Superoxide dismutase (SOD3) in Cavia porcellus

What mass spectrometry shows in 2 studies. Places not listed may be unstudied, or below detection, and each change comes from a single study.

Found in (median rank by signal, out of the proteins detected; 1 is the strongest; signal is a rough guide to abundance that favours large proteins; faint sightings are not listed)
* sclera: rank 760 of 6100 (1 study)
* cochlea: rank 580 of 1300 (1 study)
* choroid: rank 1600 of 6700 (1 study)